## Proteins in the cerebellar cortex of human fetal brain at mid-gestation (FFPE autopsy tissue) (1 to 395 of 790)

At mid-gestation the cerebellar cortex is still forming. Its surface external granular layer is generating granule neurons, while Purkinje cells lie beneath. Cores were punched from formalin-fixed, paraffin-embedded normal fetal autopsy cerebella at 14–16 gestational weeks, and the proteins were heat-extracted and measured by label-free mass spectrometry.

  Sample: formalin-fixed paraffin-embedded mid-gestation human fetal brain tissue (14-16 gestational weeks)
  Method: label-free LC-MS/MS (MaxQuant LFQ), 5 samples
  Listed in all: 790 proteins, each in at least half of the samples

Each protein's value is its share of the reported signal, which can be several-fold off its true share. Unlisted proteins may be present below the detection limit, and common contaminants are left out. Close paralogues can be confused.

1. H4C1 Histone H4 — 13%
2. H2AC4/H2AC25 Histone H2A type 1-B/E — 9.8%
3. H2BC4/H2BC14/H2BC15/… Histone H2B type 1-C/E/F/G/I — 9.2%
4. H3-3A Histone H3.3 — 8%
5. TUBA1A/TUBA3D/TUBA3C/… Tubulin alpha-1A chain — 6.3%
6. ACTG1 Actin, cytoplasmic 2 — 5.4%
7. ALB Albumin — 4.1%
8. HBG2 Hemoglobin subunit gamma-2 — 2.5%
9. TUBB4B Tubulin beta-4B chain — 2.1%
10. HBA1 Hemoglobin subunit alpha — 1.8%
11. TUBB2B Tubulin beta-2B chain — 1.6%
12. VIM Vimentin — 1.2%
13. HBB Hemoglobin subunit beta — 1.1%
14. UBA52/RPS27A/UBB/… Ubiquitin-ribosomal protein eL40 fusion protein — 0.97%
15. STMN1 Stathmin — 0.85%
16. DPYSL2 Dihydropyrimidinase-related protein 2 — 0.84%
17. MAP1B Microtubule-associated protein 1B — 0.8%
18. PPIA Peptidyl-prolyl cis-trans isomerase A — 0.77%
19. PRDX2 Peroxiredoxin-2 — 0.76%
20. HSPA8 Heat shock cognate 71 kDa protein — 0.7%
21. TUBB3 Tubulin beta-3 chain — 0.66%
22. DPYSL3 Dihydropyrimidinase-related protein 3 — 0.66%
23. YWHAZ 14-3-3 protein zeta/delta — 0.53%
24. TUBB Tubulin beta chain — 0.52%
25. INA Alpha-internexin — 0.48%
26. ATP5F1A ATP synthase F(1) complex subunit alpha, mitochondrial — 0.4%
27. CFL1 Cofilin-1 — 0.37%
28. PKM Pyruvate kinase PKM — 0.37%
29. CALM3/CALM2/CALM1 Calmodulin-3 — 0.36%
30. CKB Creatine kinase B-type — 0.34%
31. ENO1 Alpha-enolase — 0.32%
32. HSP90AA1 Heat shock protein HSP 90-alpha — 0.32%
33. H1-4 Histone H1.4 — 0.29%
34. GAPDH Glyceraldehyde-3-phosphate dehydrogenase — 0.27%
35. EEF1A1P5/EEF1A1 Putative elongation factor 1-alpha-like 3 — 0.26%
36. YWHAG 14-3-3 protein gamma — 0.25%
37. CRMP1 Dihydropyrimidinase-related protein 1 — 0.24%
38. GDI1 Rab GDP dissociation inhibitor alpha — 0.23%
39. SRSF3 Serine/arginine-rich splicing factor 3 — 0.23%
40. ATP5F1B ATP synthase F(1) complex subunit beta, mitochondrial — 0.23%
41. FSCN1 Fascin — 0.21%
42. UCHL1 Ubiquitin carboxyl-terminal hydrolase isozyme L1 — 0.21%
43. H1-5 Histone H1.5 — 0.2%
44. MACROH2A2 Core histone macro-H2A.2 — 0.19%
45. HNRNPA2B1 Heterogeneous nuclear ribonucleoproteins A2/B1 — 0.17%
46. UBA1 Ubiquitin-like modifier-activating enzyme 1 — 0.17%
47. PRDX1 Peroxiredoxin-1 — 0.17%
48. TTR Transthyretin — 0.16%
49. YWHAE 14-3-3 protein epsilon — 0.16%
50. AFP Alpha-fetoprotein — 0.16%
51. H2AC14/H2AC12/H2AC11/… Histone H2A type 1-J — 0.16%
52. CCT2 T-complex protein 1 subunit beta — 0.15%
53. ENO2 Gamma-enolase — 0.15%
54. PAFAH1B3 Platelet-activating factor acetylhydrolase IB subunit alpha1 — 0.15%
55. ANXA5 Annexin A5 — 0.14%
56. HNRNPK Heterogeneous nuclear ribonucleoprotein K — 0.14%
57. TPI1 Triosephosphate isomerase — 0.14%
58. DDAH1 N(G),N(G)-dimethylarginine dimethylaminohydrolase 1 — 0.14%
59. HSPA1B/HSPA1A Heat shock 70 kDa protein 1B — 0.13%
60. FABP7 Fatty acid-binding protein, brain — 0.13%
61. DYNC1H1 Cytoplasmic dynein 1 heavy chain 1 — 0.13%
62. SPTAN1 Spectrin alpha chain, non-erythrocytic 1 — 0.13%
63. SRSF7 Serine/arginine-rich splicing factor 7 — 0.13%
64. MAP2 Microtubule-associated protein 2 — 0.13%
65. PGK1 Phosphoglycerate kinase 1 — 0.13%
66. DBN1 Drebrin — 0.12%
67. GNB1 Guanine nucleotide-binding protein G(I)/G(S)/G(T) subunit beta-1 — 0.12%
68. DDAH2 Putative hydrolase DDAH2 — 0.12%
69. DYNLRB1/DYNLRB2 Dynein light chain roadblock-type 1 — 0.12%
70. DPYSL5 Dihydropyrimidinase-related protein 5 — 0.12%
71. PGLS 6-phosphogluconolactonase — 0.12%
72. YWHAH 14-3-3 protein eta — 0.12%
73. DCX Neuronal migration protein doublecortin — 0.11%
74. HNRNPA1/HNRNPA1L2 Heterogeneous nuclear ribonucleoprotein A1 — 0.11%
75. TNC Tenascin — 0.11%
76. EIF4A2 Eukaryotic initiation factor 4A-II — 0.11%
77. VCP Transitional endoplasmic reticulum ATPase — 0.11%
78. FABP5 Fatty acid-binding protein 5 — 0.11%
79. SFN 14-3-3 protein sigma — 0.11%
80. RAB11B/RAB11A Ras-related protein Rab-11B — 0.1%
81. SNRPD3 Small nuclear ribonucleoprotein Sm D3 — 0.1%
82. HP1BP3 Heterochromatin protein 1-binding protein 3 — 0.1%
83. RPSA Small ribosomal subunit protein uS2 — 0.1%
84. CAPZA2 F-actin-capping protein subunit alpha-2 — 0.1%
85. SERPINA1 Alpha-1-antitrypsin — 0.1%
86. TPM3 Tropomyosin alpha-3 chain — 0.1%
87. MACROH2A1 Core histone macro-H2A.1 — 0.099%
88. TCP1 T-complex protein 1 subunit alpha — 0.099%
89. GNAO1 Guanine nucleotide-binding protein G(o) subunit alpha — 0.098%
90. NES Nestin — 0.097%
91. PRF1 Perforin-1 — 0.095%
92. ERH Enhancer of rudimentary homolog — 0.095%
93. CNTN1 Contactin-1 — 0.094%
94. SNRPD1 Small nuclear ribonucleoprotein Sm D1 — 0.094%
95. ARPC4 Actin-related protein 2/3 complex subunit 4 — 0.092%
96. HBZ Hemoglobin subunit zeta — 0.09%
97. H1-3 Histone H1.3 — 0.09%
98. HSPA5 Endoplasmic reticulum chaperone BiP — 0.09%
99. H2BC21/H2BC11 Histone H2B type 2-E — 0.088%
100. PTMA Prothymosin alpha — 0.088%
101. SPTBN1 Spectrin beta chain, non-erythrocytic 1 — 0.088%
102. NCL Nucleolin — 0.087%
103. KCTD12 BTB/POZ domain-containing protein KCTD12 — 0.086%
104. H2AZ2/H2AZ1 Histone H2A.V — 0.086%
105. H1-0 Histone H1.0 — 0.085%
106. HNRNPH1 Heterogeneous nuclear ribonucleoprotein H — 0.082%
107. TBCA Tubulin-specific chaperone A — 0.082%
108. APOB Apolipoprotein B-100 — 0.08%, found in 3 of 5
109. HNRNPU Heterogeneous nuclear ribonucleoprotein U — 0.079%
110. SFPQ Splicing factor, proline- and glutamine-rich — 0.079%
111. HSP90AB1 Heat shock protein HSP 90-beta — 0.077%
112. ATP1A3 Sodium/potassium-transporting ATPase subunit alpha-3 — 0.076%
113. MIF Macrophage migration inhibitory factor — 0.076%
114. MAPT Microtubule-associated protein tau — 0.076%
115. PEBP1 Phosphatidylethanolamine-binding protein 1 — 0.075%
116. RPS20 Small ribosomal subunit protein uS10 — 0.074%
117. CCT8 T-complex protein 1 subunit theta — 0.073%
118. SEPTIN11 Septin-11 — 0.073%
119. RBMX/RBMXL1 RNA-binding motif protein, X chromosome — 0.073%
120. GNAQ Guanine nucleotide-binding protein G(q) subunit alpha — 0.072%
121. CCT4 T-complex protein 1 subunit delta — 0.072%
122. GNB2 Guanine nucleotide-binding protein G(I)/G(S)/G(T) subunit beta-2 — 0.071%
123. TKT Transketolase — 0.071%
124. NCAM1 Neural cell adhesion molecule 1 — 0.069%
125. LMNB1 Lamin-B1 — 0.069%
126. RAB2A/RAB2B Ras-related protein Rab-2A — 0.068%
127. SRSF1 Serine/arginine-rich splicing factor 1 — 0.068%
128. HSPE1 10 kDa heat shock protein, mitochondrial — 0.067%
129. RPS3 Small ribosomal subunit protein uS3 — 0.067%
130. HNRNPH3 Heterogeneous nuclear ribonucleoprotein H3 — 0.066%
131. RPS16 Small ribosomal subunit protein uS9 — 0.065%
132. TMSB10 Thymosin beta-10 — 0.065%
133. PFN1 Profilin-1 — 0.064%
134. CLTC Clathrin heavy chain 1 — 0.064%
135. RPS7 Small ribosomal subunit protein eS7 — 0.064%
136. HNRNPR Heterogeneous nuclear ribonucleoprotein R — 0.064%
137. LRRC47 Leucine-rich repeat-containing protein 47 — 0.063%
138. EEF2 Elongation factor 2 — 0.063%
139. GANAB Neutral alpha-glucosidase AB — 0.062%
140. IRGQ Immunity-related GTPase family Q protein — 0.06%
141. CCT3 T-complex protein 1 subunit gamma — 0.06%
142. CA8 Carbonic anhydrase-related protein — 0.06%
143. MDH2 Malate dehydrogenase, mitochondrial — 0.06%
144. UBE2N/UBE2NL Ubiquitin-conjugating enzyme E2 N — 0.056%
145. CCT6A T-complex protein 1 subunit zeta — 0.056%
146. HNRNPD Heterogeneous nuclear ribonucleoprotein D0 — 0.056%
147. HNRNPC Heterogeneous nuclear ribonucleoproteins C1/C2 — 0.055%
148. GDI2 Rab GDP dissociation inhibitor beta — 0.055%
149. H1-2 Histone H1.2 — 0.055%, found in 4 of 5
150. TF Serotransferrin — 0.055%
151. RAB7A Ras-related protein Rab-7a — 0.054%
152. L1CAM Neural cell adhesion molecule L1 — 0.053%
153. RPS9 Small ribosomal subunit protein uS4 — 0.052%
154. RAN GTP-binding nuclear protein Ran — 0.051%
155. EEF1G Elongation factor 1-gamma — 0.051%
156. HSPB1 Heat shock protein beta-1 — 0.05%
157. LMNB2 Lamin-B2 — 0.05%
158. ANXA6 Annexin A6 — 0.05%
159. YWHAQ 14-3-3 protein theta — 0.05%
160. ALDOA Fructose-bisphosphate aldolase A — 0.049%
161. GSN Gelsolin — 0.049%
162. LRP1 Prolow-density lipoprotein receptor-related protein 1 — 0.049%
163. MSN Moesin — 0.048%
164. DDX39B/DDX39A Spliceosome RNA helicase DDX39B — 0.048%
165. HSPD1 60 kDa heat shock protein, mitochondrial — 0.048%
166. SET/SETSIP Protein SET — 0.048%
167. LDHA L-lactate dehydrogenase A chain — 0.048%
168. RPL7 Large ribosomal subunit protein uL30 — 0.048%
169. PGRMC1 Membrane-associated progesterone receptor component 1 — 0.047%
170. C3 Complement C3 — 0.047%
171. LDHB L-lactate dehydrogenase B chain — 0.046%
172. PDIA3 Protein disulfide-isomerase A3 — 0.045%
173. RPS28 Small ribosomal subunit protein eS28 — 0.044%
174. RPL12 Large ribosomal subunit protein uL11 — 0.044%
175. USP5 Ubiquitin carboxyl-terminal hydrolase 5 — 0.043%
176. HSP90B1 Endoplasmin — 0.043%
177. ILF2 Interleukin enhancer-binding factor 2 — 0.043%
178. PGAM1/PGAM2 Phosphoglycerate mutase 1 — 0.041%
179. PCP4 Calmodulin regulator protein PCP4 — 0.041%, found in 4 of 5
180. KPNB1 Importin subunit beta-1 — 0.04%
181. CAND1 Cullin-associated NEDD8-dissociated protein 1 — 0.04%
182. FN1 Fibronectin — 0.04%
183. SRP14 Signal recognition particle 14 kDa protein — 0.04%
184. PHPT1 14 kDa phosphohistidine phosphatase — 0.04%, found in 4 of 5
185. RPL13 Large ribosomal subunit protein eL13 — 0.039%
186. TMSB4X Thymosin beta-4 — 0.039%
187. RPS14 Small ribosomal subunit protein uS11 — 0.038%
188. TMPO Lamina-associated polypeptide 2, isoforms beta/gamma — 0.038%
189. NPEPPS Puromycin-sensitive aminopeptidase — 0.038%
190. PABPC1 Polyadenylate-binding protein 1 — 0.038%
191. ALDOC Fructose-bisphosphate aldolase C — 0.038%
192. PRDX6 Peroxiredoxin-6 — 0.038%
193. EEF1D Elongation factor 1-delta — 0.038%
194. PGD 6-phosphogluconate dehydrogenase, decarboxylating — 0.037%
195. XRCC6 X-ray repair cross-complementing protein 6 — 0.037%
196. PCBP1 Poly(rC)-binding protein 1 — 0.037%
197. TUBB2A Tubulin beta-2A chain — 0.037%, found in 3 of 5
198. DDX17 Probable ATP-dependent RNA helicase DDX17 — 0.037%
199. LSM3 U6 snRNA-associated Sm-like protein LSm3 — 0.036%
200. MATR3 Matrin-3 — 0.036%
201. DPYSL4 Dihydropyrimidinase-related protein 4 — 0.036%
202. PSMB6 Proteasome subunit beta type-6 — 0.036%
203. RUVBL2 RuvB-like 2 — 0.036%
204. AGT Angiotensinogen — 0.036%, found in 4 of 5
205. TPM4 Tropomyosin alpha-4 chain — 0.036%
206. PHB1 Prohibitin 1 — 0.036%
207. STXBP1 Syntaxin-binding protein 1 — 0.036%
208. GOT1 Aspartate aminotransferase, cytoplasmic — 0.035%
209. VTA1 Vacuolar protein sorting-associated protein VTA1 homolog — 0.035%, found in 4 of 5
210. PARP1 Poly [ADP-ribose] polymerase 1 — 0.034%
211. RPS18 Small ribosomal subunit protein uS13 — 0.034%
212. MDH1 Malate dehydrogenase, cytoplasmic — 0.034%
213. TUBB4A Tubulin beta-4A chain — 0.033%
214. PPA1 Inorganic pyrophosphatase — 0.033%, found in 4 of 5
215. PRDX5 Peroxiredoxin-5, mitochondrial — 0.033%
216. RACK1 Small ribosomal subunit protein RACK1 — 0.033%
217. MARCKSL1 MARCKS-related protein — 0.033%
218. PEA15 Astrocytic phosphoprotein PEA-15 — 0.032%
219. RPL6 Large ribosomal subunit protein eL6 — 0.032%
220. SEPTIN2 Septin-2 — 0.032%
221. EXOC3L4 Exocyst complex component 3-like protein 4 — 0.032%, found in 3 of 5
222. PDCD5 Programmed cell death protein 5 — 0.032%, found in 4 of 5
223. FLNA Filamin-A — 0.032%
224. PAFAH1B2 Platelet-activating factor acetylhydrolase IB subunit alpha2 — 0.031%
225. BASP1 Brain acid soluble protein 1 — 0.031%
226. RTN4 Reticulon-4 — 0.031%
227. FASN Fatty acid synthase — 0.031%
228. AK1 Adenylate kinase isoenzyme 1 — 0.031%
229. RPLP0/RPLP0P6 Large ribosomal subunit protein uL10 — 0.031%
230. CARHSP1 Calcium-regulated heat-stable protein 1 — 0.031%
231. PPP2R1A Serine/threonine-protein phosphatase 2A 65 kDa regulatory subunit A alpha isoform — 0.03%
232. PSMA6 Proteasome subunit alpha type-6 — 0.03%
233. CNDP2 Cytosolic non-specific dipeptidase — 0.03%
234. RPS13 Small ribosomal subunit protein uS15 — 0.03%
235. CUTA Protein CutA — 0.03%
236. ANXA2/ANXA2P2 Annexin A2 — 0.03%
237. GSTP1 Glutathione S-transferase P — 0.03%
238. MAP4 Microtubule-associated protein 4 — 0.03%
239. ARHGDIA Rho GDP-dissociation inhibitor 1 — 0.03%
240. RBM39 RNA-binding protein 39 — 0.029%
241. RPL18 Large ribosomal subunit protein eL18 — 0.029%
242. JPT1 Jupiter microtubule associated homolog 1 — 0.029%
243. H1-10 Histone H1.10 — 0.029%
244. C4A/C4B Complement C4-A — 0.029%
245. SRSF10 Serine/arginine-rich splicing factor 10 — 0.028%
246. PRKAR2B cAMP-dependent protein kinase type II-beta regulatory subunit — 0.028%
247. HSPA9 Stress-70 protein, mitochondrial — 0.028%
248. ELAVL1 ELAV-like protein 1 — 0.028%
249. RPS10/RPS10P5 Small ribosomal subunit protein eS10 — 0.028%
250. RPS2 Small ribosomal subunit protein uS5 — 0.027%
251. CAPZA1 F-actin-capping protein subunit alpha-1 — 0.027%
252. HNRNPM Heterogeneous nuclear ribonucleoprotein M — 0.027%
253. UBE2V2 Ubiquitin-conjugating enzyme E2 variant 2 — 0.027%
254. MAPK1 Mitogen-activated protein kinase 1 — 0.027%
255. RALY RNA-binding protein Raly — 0.027%
256. RPS8 Small ribosomal subunit protein eS8 — 0.026%
257. PSMB5 Proteasome subunit beta type-5 — 0.026%
258. NCAN Neurocan core protein — 0.026%
259. KHSRP Far upstream element-binding protein 2 — 0.026%
260. FARSB Phenylalanine--tRNA ligase beta subunit — 0.026%
261. CRYM Ketimine reductase mu-crystallin — 0.026%, found in 4 of 5
262. HNRNPA3 Heterogeneous nuclear ribonucleoprotein A3 — 0.026%
263. PYGB Glycogen phosphorylase, brain form — 0.026%
264. RPL31 Large ribosomal subunit protein eL31 — 0.026%
265. ATP6V1B2 V-type proton ATPase subunit B, brain isoform — 0.025%
266. NSFL1C NSFL1 cofactor p47 — 0.025%
267. UBE2V1 Ubiquitin-conjugating enzyme E2 variant 1 — 0.025%
268. SLC3A2 Amino acid transporter heavy chain SLC3A2 — 0.025%
269. STMN2 Stathmin-2 — 0.025%, found in 4 of 5
270. PHGDH D-3-phosphoglycerate dehydrogenase — 0.025%
271. HSD17B10 3-hydroxyacyl-CoA dehydrogenase type-2 — 0.024%
272. SARNP SAP domain-containing ribonucleoprotein — 0.024%
273. FLNC Filamin-C — 0.024%
274. NONO Non-POU domain-containing octamer-binding protein — 0.024%
275. PSMA3 Proteasome subunit alpha type-3 — 0.024%
276. FUBP1 Far upstream element-binding protein 1 — 0.024%
277. PDIA6 Protein disulfide-isomerase A6 — 0.024%
278. DNM1L Dynamin-1-like protein — 0.024%
279. RAB1A Ras-related protein Rab-1A — 0.024%
280. RAB6A Ras-related protein Rab-6A — 0.023%
281. DCTN1 Dynactin subunit 1 — 0.023%
282. DNM1 Dynamin-1 — 0.023%
283. CYFIP1 Cytoplasmic FMR1-interacting protein 1 — 0.023%
284. PABPN1/BCL2L2 Polyadenylate-binding protein 2 — 0.023%
285. MYH10 Myosin-10 — 0.023%
286. ALYREF THO complex subunit 4 — 0.023%
287. WDR1 WD repeat-containing protein 1 — 0.022%
288. CCT5 T-complex protein 1 subunit epsilon — 0.022%
289. VCAN Versican core protein — 0.022%
290. PDXP Chronophin — 0.022%
291. SCRN1 Secernin-1 — 0.022%
292. PCBP2 Poly(rC)-binding protein 2 — 0.022%
293. LIN7C/LIN7A Protein lin-7 homolog C — 0.022%
294. SEPTIN3 Neuronal-specific septin-3 — 0.022%
295. VAT1 Synaptic vesicle membrane protein VAT-1 homolog — 0.022%
296. TMSB15B/TMSB15A Thymosin beta-15B — 0.022%, found in 4 of 5
297. DYNC1I2 Cytoplasmic dynein 1 intermediate chain 2 — 0.022%
298. STIP1 Stress-induced-phosphoprotein 1 — 0.022%
299. PSPC1 Paraspeckle component 1 — 0.022%
300. GPI Glucose-6-phosphate isomerase — 0.021%
301. GNG2 Guanine nucleotide-binding protein G(I)/G(S)/G(O) subunit gamma-2 — 0.021%, found in 3 of 5
302. NAP1L4 Nucleosome assembly protein 1-like 4 — 0.021%
303. AP2B1 AP-2 complex subunit beta — 0.021%
304. RPL8 Large ribosomal subunit protein uL2 — 0.021%
305. NOVA2 RNA-binding protein Nova-2 — 0.021%
306. LGALS1 Galectin-1 — 0.021%
307. PAICS Bifunctional phosphoribosylaminoimidazole carboxylase/phosphoribosylaminoimidazole succinocarboxamide synthetase — 0.021%
308. ATAT1 Alpha-tubulin N-acetyltransferase 1 — 0.021%
309. HMGB1/HMGB1P1 High mobility group protein B1 — 0.02%
310. RPS3A Small ribosomal subunit protein eS1 — 0.02%
311. ANK2 Ankyrin-2 — 0.02%
312. EIF5A/EIF5A2 Eukaryotic translation initiation factor 5A-1 — 0.02%, found in 4 of 5
313. PSMA5 Proteasome subunit alpha type-5 — 0.02%
314. NUDT3 Diphosphoinositol polyphosphate phosphohydrolase 1 — 0.02%
315. CSTB Cystatin-B — 0.02%
316. DCLK1 Serine/threonine-protein kinase DCLK1 — 0.02%
317. PHB2 Prohibitin-2 — 0.02%
318. NACA Nascent polypeptide-associated complex subunit alpha — 0.02%
319. ELAVL2 ELAV-like protein 2 — 0.02%
320. MAGOHB Protein mago nashi homolog 2 — 0.02%
321. ST13/ST13P4/ST13P5 Hsc70-interacting protein — 0.019%
322. DSTN Destrin — 0.019%
323. RUVBL1 RuvB-like 1 — 0.019%
324. CORO1C Coronin-1C — 0.019%, found in 4 of 5
325. APEX1 DNA repair nuclease/redox regulator APEX1 — 0.019%
326. DLST Dihydrolipoyllysine-residue succinyltransferase component of 2-oxoglutarate dehydrogenase complex, mitochondrial — 0.019%
327. COL6A3 Collagen alpha-3(VI) chain — 0.019%
328. TALDO1 Transaldolase — 0.019%
329. GAP43 Neuromodulin — 0.019%
330. UGP2 UTP--glucose-1-phosphate uridylyltransferase — 0.019%
331. MYL6 Myosin light polypeptide 6 — 0.019%
332. STX7 Syntaxin-7 — 0.019%
333. NEFM Neurofilament medium polypeptide — 0.019%
334. FAU Ubiquitin-like FUBI-ribosomal protein eS30 fusion protein — 0.019%
335. A2M Alpha-2-macroglobulin — 0.019%
336. CRABP1 Cellular retinoic acid-binding protein 1 — 0.019%
337. CANX Calnexin — 0.019%
338. SRRM2 Serine/arginine repetitive matrix protein 2 — 0.018%
339. AP2A1 AP-2 complex subunit alpha-1 — 0.018%
340. AHSG Alpha-2-HS-glycoprotein — 0.018%
341. SRM Spermidine synthase — 0.018%, found in 4 of 5
342. SARS1 Serine--tRNA ligase, cytoplasmic — 0.018%
343. UBQLN4/UBQLN1 Ubiquilin-4 — 0.018%, found in 4 of 5
344. PALM Paralemmin-1 — 0.018%
345. CORO1A Coronin-1A — 0.018%
346. SLC4A1 Band 3 anion transport protein — 0.018%, found in 3 of 5
347. AKR1A1 Aldo-keto reductase family 1 member A1 — 0.018%
348. ANP32A Acidic leucine-rich nuclear phosphoprotein 32 family member A — 0.018%, found in 4 of 5
349. DHX9 ATP-dependent RNA helicase A — 0.018%, found in 4 of 5
350. TRIM28 Transcription intermediary factor 1-beta — 0.018%
351. NME2/NME2P1 Nucleoside diphosphate kinase B — 0.018%
352. NAGK N-acetyl-D-glucosamine kinase — 0.018%
353. RPS19 Small ribosomal subunit protein eS19 — 0.018%
354. NPM1 Nucleophosmin — 0.018%
355. RPL22 Large ribosomal subunit protein eL22 — 0.018%
356. RPL11 Large ribosomal subunit protein uL5 — 0.018%
357. TXN Thioredoxin — 0.018%
358. ATP5PO ATP synthase peripheral stalk subunit OSCP, mitochondrial — 0.018%
359. PPP1CB Serine/threonine-protein phosphatase PP1-beta catalytic subunit — 0.018%
360. TRA2B Transformer-2 protein homolog beta — 0.018%
361. ACOT7 Cytosolic acyl coenzyme A thioester hydrolase — 0.018%, found in 4 of 5
362. RAB10 Ras-related protein Rab-10 — 0.018%
363. SUB1 Activated RNA polymerase II transcriptional coactivator p15 — 0.017%, found in 4 of 5
364. NEDD8 Ubiquitin-like protein NEDD8 — 0.017%
365. RPS4X Small ribosomal subunit protein eS4, X isoform — 0.017%
366. ACO2 Aconitate hydratase, mitochondrial — 0.017%
367. SH3BGRL3 SH3 domain-binding glutamic acid-rich-like protein 3 — 0.017%, found in 4 of 5
368. ADD1 Alpha-adducin — 0.017%
369. RPS15A Small ribosomal subunit protein uS8 — 0.017%, found in 4 of 5
370. TRA2A Transformer-2 protein homolog alpha — 0.017%
371. PFDN1 Prefoldin subunit 1 — 0.017%
372. CRK Adapter molecule crk — 0.017%
373. CIRBP Cold-inducible RNA-binding protein — 0.017%
374. ANXA1 Annexin A1 — 0.017%
375. KIF2A Kinesin-like protein KIF2A — 0.017%
376. VDAC2 Non-selective voltage-gated ion channel VDAC2 — 0.017%
377. ELAVL3 ELAV-like protein 3 — 0.017%, found in 4 of 5
378. HSPA4 Heat shock 70 kDa protein 4 — 0.017%
379. SEPTIN5 Septin-5 — 0.017%, found in 4 of 5
380. MYL12A/MYL12B Myosin regulatory light chain 12A — 0.016%
381. PFN2 Profilin-2 — 0.016%
382. DCTN2 Dynactin subunit 2 — 0.016%, found in 4 of 5
383. RAC3/RAC2 Ras-related C3 botulinum toxin substrate 3 — 0.016%
384. PPP3CB Serine/threonine-protein phosphatase 2B catalytic subunit beta isoform — 0.016%
385. FGG Fibrinogen gamma chain — 0.016%
386. RAP1B/RAP1A/RAP1BL Ras-related protein Rap-1b — 0.016%
387. AKR1B1 Aldo-keto reductase family 1 member B1 — 0.016%
388. VDAC1 Non-selective voltage-gated ion channel VDAC1 — 0.016%, found in 4 of 5
389. GMFB Glia maturation factor beta — 0.016%, found in 4 of 5
390. ACTN4 Alpha-actinin-4 — 0.016%
391. RPL30 Large ribosomal subunit protein eL30 — 0.016%, found in 4 of 5
392. PFKL ATP-dependent 6-phosphofructokinase, liver type — 0.016%, found in 4 of 5
393. RPN1 Dolichyl-diphosphooligosaccharide--protein glycosyltransferase subunit 1 — 0.016%
394. APOA1 Apolipoprotein A-I — 0.016%, found in 4 of 5
395. CEP170 Centrosomal protein of 170 kDa — 0.016%

Hemoglobins, including fetal gamma-globin, rank unusually high, together with albumin and alpha-fetoprotein. The sampled tissue therefore carried a substantial amount of blood. Neuronal proteins such as tubulin beta-3, alpha-internexin and UCHL1 are also well represented.